**dltD (Protein DltD) in Bacillus subtilis**

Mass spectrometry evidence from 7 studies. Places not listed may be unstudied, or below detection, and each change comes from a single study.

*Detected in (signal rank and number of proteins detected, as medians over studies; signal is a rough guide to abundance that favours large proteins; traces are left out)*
cultured cells  rank 460 of 1700 (6 studies, 270 to 620)
pellicle biofilm  rank 780 of 2500 (1 study)

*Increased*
ymcA deletion vs (p)ppGpp0 parent, late exponential phase [Bacillus subtilis 168 cells grown in LB]: 1.8x (n=4)

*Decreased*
3% ethanol (60 min) vs untreated [Bacillus subtilis PY79 wild-type cells]: 1.8x (n=3)
3% ethanol (60 min) vs untreated, in stressosome deletion strain [Bacillus subtilis PY79 cells with clean deletion of rsbRA-rsbS and all other stressosome components]: 2.2x (n=3)
3% ethanol (60 min) vs untreated, in rsbRA/rsbS stop-codon strain [Bacillus subtilis PY79 cells with stop codons in rsbRA and rsbS and deletion of other stressosome components]: 2.2x (n=3)
60 min at 54 °C vs before heat shock, wild type [Bacillus subtilis cultures grown in LB medium at 37 °C]: 2.3x (n=3)
30 min at 54 °C vs before heat shock, ymcA deletion [Bacillus subtilis cultures grown in LB medium at 37 °C]: 2.3x (n=3)
60 min at 54 °C vs before heat shock, ymcA deletion [Bacillus subtilis cultures grown in LB medium at 37 °C]: 3.3x (n=3)
transition phase vs late exponential phase, wild type [Bacillus subtilis 168 cells grown in LB]: 2.1x (n=4)
transition phase vs late exponential phase, ymcA deletion [Bacillus subtilis 168 cells grown in LB]: 1.8x (n=4)
transition phase vs late exponential phase, (p)ppGpp0 mutant [Bacillus subtilis 168 cells grown in LB]: 1.6x (n=4)
32 h vs 8 h of biofilm growth [pellicle biofilm of Bacillus subtilis NCIB 3610]: 1.6x (n=3)